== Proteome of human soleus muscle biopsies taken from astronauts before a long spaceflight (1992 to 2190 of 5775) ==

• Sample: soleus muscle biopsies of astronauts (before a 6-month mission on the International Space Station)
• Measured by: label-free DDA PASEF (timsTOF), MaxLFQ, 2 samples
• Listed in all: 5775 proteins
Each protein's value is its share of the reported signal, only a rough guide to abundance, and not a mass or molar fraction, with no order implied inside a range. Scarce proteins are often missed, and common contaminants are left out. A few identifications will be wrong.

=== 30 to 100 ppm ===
gene	accession	description
AAGAB	Q6PD74	Alpha- and gamma-adaptin-binding protein p34
ACAD8	Q9UKU7	Isobutyryl-CoA dehydrogenase, mitochondrial
ACAD9	Q9H845	Complex I assembly factor ACAD9, mitochondrial
ACAT1	E9PKF3	
ADNP	Q9H2P0	Activity-dependent neuroprotector homeobox protein
ADPGK	Q9BRR6	ADP-dependent glucokinase
AHCYL1	O43865	S-adenosylhomocysteine hydrolase-like protein 1
AHSA1	O95433	Activator of 90 kDa heat shock protein ATPase homolog 1
AIMP2	Q13155	Aminoacyl tRNA synthase complex-interacting multifunctional protein 2
AKAP9	Q99996	A-kinase anchor protein 9
AKR1C2	P52895	Aldo-keto reductase family 1 member C2
ALYREF	Q86V81	THO complex subunit 4
ANKZF1	Q9H8Y5	tRNA endonuclease ANKZF1
AOC3	Q16853	Amine oxidase [copper-containing] 3
AP2A1	O95782	AP-2 complex subunit alpha-1
ARMCX1	Q9P291	Armadillo repeat-containing X-linked protein 1
ARMT1	Q9H993	Damage-control phosphatase ARMT1
ASMTL	O95671	Probable bifunctional dTTP/UTP pyrophosphatase/methyltransferase protein
ATP6V1B2	P21281	V-type proton ATPase subunit B, brain isoform
C1GALT1	Q9NS00	Glycoprotein-N-acetylgalactosamine 3-beta-galactosyltransferase 1
CAND1	Q86VP6	Cullin-associated NEDD8-dissociated protein 1
CAP1	Q01518	Adenylyl cyclase-associated protein 1
CARD19	Q96LW7	Caspase recruitment domain-containing protein 19
CARS1	P49589	Cysteine--tRNA ligase, cytoplasmic
CASP9	P55211	Caspase-9
CBFB	Q13951	Core-binding factor subunit beta
CCBE1	Q6UXH8	Collagen and calcium-binding EGF domain-containing protein 1
CCDC92	Q53HC0	Coiled-coil domain-containing protein 92
CD151	P48509	CD151 antigen
CD44	P16070	CD44 antigen
CDC42BPB	Q9Y5S2	Serine/threonine-protein kinase MRCK beta
CHD1	O14646	Chromodomain-helicase-DNA-binding protein 1
CHP1	Q99653	Calcineurin B homologous protein 1
CLIC4	Q9Y696	Chloride intracellular channel protein 4
CLPB	Q9H078	Mitochondrial disaggregase
CLPTM1L	G5E9Z2	Lipid scramblase CLPTM1L
CLU	P10909	Clusterin
CLUAP1	Q96AJ1	Clusterin-associated protein 1
COL2A1	P02458	Collagen alpha-1(II) chain
COL3A1	P02461	Collagen alpha-1(III) chain
COX20	Q5RI15	Cytochrome c oxidase assembly protein COX20, mitochondrial
COX7A2L	O14548	Cytochrome c oxidase subunit 7A2-like, mitochondrial
CRLF1	O75462	Cytokine receptor-like factor 1
CSNK1G3	Q9Y6M4	Casein kinase I isoform gamma-3
CTPS2	Q9NRF8	CTP synthase 2
CTSB	P07858	Cathepsin B
CYB5A	P00167	Cytochrome b5
CYB5R2	Q6BCY4	NADH-cytochrome b5 reductase 2
CYP1B1	Q16678	Cytochrome P450 1B1
DAP3	P51398	Small ribosomal subunit protein mS29
DDAH2	O95865	Putative hydrolase DDAH2
DDX3X	O00571	ATP-dependent RNA helicase DDX3X
DHRS11	Q6UWP2	Dehydrogenase/reductase SDR family member 11
DHRS7B	Q6IAN0	Dehydrogenase/reductase SDR family member 7B
DIAPH3	Q9NSV4	Protein diaphanous homolog 3
DIDO1	Q9BTC0	Death-inducer obliterator 1
DIP2A	Q14689	Disco-interacting protein 2 homolog A
DNAJA2	O60884	DnaJ homolog subfamily A member 2
DNAJC8	O75937	DnaJ homolog subfamily C member 8
DUSP23	Q9BVJ7	Dual specificity protein phosphatase 23
DUSP29	Q68J44	Dual specificity phosphatase 29
ECHDC3	Q96DC8	Enoyl-CoA hydratase domain-containing protein 3, mitochondrial
EEFSEC	P57772	Selenocysteine-specific elongation factor
EFTUD2	Q15029	116 kDa U5 small nuclear ribonucleoprotein component
EIF2S1	P05198	Eukaryotic translation initiation factor 2 subunit 1
EIF3E	P60228	Eukaryotic translation initiation factor 3 subunit E
EIF4E	P06730	Eukaryotic translation initiation factor 4E
EIF6	P56537	Eukaryotic translation initiation factor 6
ELOB	Q15370	Elongin-B
EMC6	Q9BV81	ER membrane protein complex subunit 6
EMILIN2	Q9BXX0	EMILIN-2
ERGIC1	Q969X5	Endoplasmic reticulum-Golgi intermediate compartment protein 1
ERP29	P30040	Endoplasmic reticulum resident protein 29
EXOC5	O00471	Exocyst complex component 5
F11R	Q9Y624	Junctional adhesion molecule A
FMC1/LUC7L2	Q96HJ9	Protein FMC1 homolog
FMNL2	Q96PY5	Formin-like protein 2
FOCAD	Q5VW36	Focadhesin
GALNT15	Q8N3T1	Polypeptide N-acetylgalactosaminyltransferase 15
GC	P02774	Vitamin D-binding protein
GDA	Q9Y2T3	Guanine deaminase
GGH	Q92820	Gamma-glutamyl hydrolase
GPHN	Q9NQX3	Gephyrin
GTPBP1	O00178	GTP-binding protein 1
HEXA	P06865	Beta-hexosaminidase subunit alpha
HSD17B12	Q53GQ0	Very-long-chain 3-oxoacyl-CoA reductase
HSPA4L	O95757	Heat shock 70 kDa protein 4L
IFIT3	O14879	Interferon-induced protein with tetratricopeptide repeats 3
ISG15	P05161	Ubiquitin-like protein ISG15
ITGA7	Q13683	Integrin alpha-7
ITGB1BP1	O14713	Integrin beta-1-binding protein 1
ITM2B	Q9Y287	Integral membrane protein 2B
KPNA2	P52292	Importin subunit alpha-1
LGALSL	Q3ZCW2	Galectin-related protein
LMO7	Q8WWI1	LIM domain only protein 7
MADD	Q8WXG6	MAP kinase-activating death domain protein
MAP2K2	P36507	Dual specificity mitogen-activated protein kinase kinase 2
MBLAC2	Q68D91	Acyl-coenzyme A thioesterase MBLAC2
MCC	P23508	Colorectal mutant cancer protein
MIF4GD	A9UHW6	MIF4G domain-containing protein
MINK1	Q8N4C8	Misshapen-like kinase 1
MMP14	P50281	Matrix metalloproteinase-14
MOCS2	O96007	Molybdopterin synthase catalytic subunit
MOGS	Q13724	Mannosyl-oligosaccharide glucosidase
MRPL41	Q8IXM3	Large ribosomal subunit protein mL41
MRPL53	Q96EL3	Large ribosomal subunit protein mL53
MTMR3	Q13615	Phosphatidylinositol-3,5-bisphosphate 3-phosphatase MTMR3
MUSTN1	Q8IVN3	Musculoskeletal embryonic nuclear protein 1
MYO1D	O94832	Unconventional myosin-Id
MYOZ3	Q8TDC0	Myozenin-3
NADSYN1	Q6IA69	Glutamine-dependent NAD(+) synthetase
NAGK	Q9UJ70	N-acetyl-D-glucosamine kinase
NAP1L1	P55209	Nucleosome assembly protein 1-like 1
NBR1	Q14596	Next to BRCA1 gene 1 protein
NCS1	P62166	Neuronal calcium sensor 1
NEFM	P07197	Neurofilament medium polypeptide
NF2	P35240	Merlin
NIFK	Q9BYG3	MKI67 FHA domain-interacting nucleolar phosphoprotein
NOL8	Q76FK4	Nucleolar protein 8
NSD1	Q96L73	Histone-lysine N-methyltransferase, H3 lysine-36 specific
NSF	P46459	Vesicle-fusing ATPase
NUMB	P49757	Protein numb homolog
NUP98	P52948	Nuclear pore complex protein Nup98-Nup96
PABPC1	P11940	Polyadenylate-binding protein 1
PABPC4	Q13310	Polyadenylate-binding protein 4
PAM	P19021	Peptidyl-glycine alpha-amidating monooxygenase
PDCD11	Q14690	Protein RRP5 homolog
PFAS	O15067	Phosphoribosylformylglycinamidine synthase
PFDN2	Q9UHV9	Prefoldin subunit 2
PIEZO1	Q92508	Piezo-type mechanosensitive ion channel component 1
PIGK	Q92643	GPI-anchor transamidase
PIN1	Q13526	Peptidyl-prolyl cis-trans isomerase NIMA-interacting 1
PITPNC1	Q9UKF7	Cytoplasmic phosphatidylinositol transfer protein 1
PPM1A	P35813	Protein phosphatase 1A
PPP2R3A	Q06190	Serine/threonine-protein phosphatase 2A regulatory subunit B'' subunit alpha
PPP4R3A	Q6IN85	Serine/threonine-protein phosphatase 4 regulatory subunit 3A
PPP5C	P53041	Serine/threonine-protein phosphatase 5
PRKG1	Q13976	cGMP-dependent protein kinase 1
PRMT3	O60678	Protein arginine N-methyltransferase 3
PROSER2	Q86WR7	Proline and serine-rich protein 2
PRPF6	O94906	Pre-mRNA-processing factor 6
PRR33	A8MZF0	Proline-rich protein 33
PRUNE1	Q86TP1	Exopolyphosphatase PRUNE1
PSMD9	O00233	26S proteasome non-ATPase regulatory subunit 9
PTPN12	Q05209	Tyrosine-protein phosphatase non-receptor type 12
RAB14	P61106	Ras-related protein Rab-14
RANBP2	P49792	E3 SUMO-protein ligase RanBP2
RAP1GDS1	P52306	Rap1 GTPase-GDP dissociation stimulator 1
RAPGEF6	Q8TEU7	Rap guanine nucleotide exchange factor 6
RBM12	Q9NTZ6	RNA-binding protein 12
RBMX	P38159	RNA-binding motif protein, X chromosome
RBPJ	Q06330	Recombining binding protein suppressor of hairless
RCN2	Q14257	Reticulocalbin-2
RPL31	P62899	Large ribosomal subunit protein eL31
RPS24	P62847	Small ribosomal subunit protein eS24
RPS4X/RPS4Y1	P62701	Small ribosomal subunit protein eS4, X isoform
RPS8	P62241	Small ribosomal subunit protein eS8
SBDS	Q9Y3A5	Ribosome maturation protein SBDS
SEC23A	Q15436	Protein transport protein Sec23A
SEC31A	O94979	Protein transport protein Sec31A
SERBP1	Q8NC51	SERPINE1 mRNA-binding protein 1
SHCBP1	Q8NEM2	SHC SH2 domain-binding protein 1
SLC2A4	P14672	Solute carrier family 2, facilitated glucose transporter member 4
SLC35C1	Q96A29	GDP-fucose transporter 1
SLC38A10	Q9HBR0	Solute carrier family 38 member 10
SLK	Q9H2G2	STE20-like serine/threonine-protein kinase
SMTNL2	Q2TAL5	Smoothelin-like protein 2
SMYD3	Q9H7B4	Histone-lysine N-methyltransferase SMYD3
SNX33	Q8WV41	Sorting nexin-33
SORBS2	O94875	Sorbin and SH3 domain-containing protein 2
SPIN1	Q9Y657	Spindlin-1
SPP2	Q13103	Secreted phosphoprotein 24
SRSF1	Q07955	Serine/arginine-rich splicing factor 1
STK38	Q15208	Serine/threonine-protein kinase 38
TAOK1	Q7L7X3	Serine/threonine-protein kinase TAO1
TBC1D24	Q9ULP9	TBC1 domain family member 24
TBL3	Q12788	Transducin beta-like protein 3
TFAM	Q00059	Transcription factor A, mitochondrial
THAP4	Q8WY91	Peroxynitrite isomerase THAP4
TICAM2/TMED7	Q86XR7	TIR domain-containing adapter molecule 2
TMED2	Q15363	Transmembrane emp24 domain-containing protein 2
TMEM237	Q96Q45	Transmembrane protein 237
TMEM43	Q9BTV4	Transmembrane protein 43
TPSAB1/TPSB2	Q15661	Tryptase alpha/beta-1
TRIM22	Q8IYM9	E3 ubiquitin-protein ligase TRIM22
TRIM56	Q9BRZ2	E3 ubiquitin-protein ligase TRIM56
TRIP10	Q15642	Cdc42-interacting protein 4
TSR1	Q2NL82	Pre-rRNA-processing protein TSR1 homolog
UBE2E2/UBE2E1	Q96LR5	Ubiquitin-conjugating enzyme E2 E2
UBXN1	Q04323	UBX domain-containing protein 1
UEVLD	Q8IX04	Ubiquitin-conjugating enzyme E2 variant 3
UGGT2	Q9NYU1	UDP-glucose:glycoprotein glucosyltransferase 2
USP24	Q9UPU5	Ubiquitin carboxyl-terminal hydrolase 24
VPS13C	Q709C8	Intermembrane lipid transfer protein VPS13C
WRNIP1	Q96S55	ATPase WRNIP1
WWC2	Q6AWC2	Protein WWC2
XPO4	Q9C0E2	Exportin-4
YTHDF3	Q7Z739	YTH domain-containing family protein 3
ZMYND8	Q9ULU4	MYND-type zinc finger-containing chromatin reader ZMYND8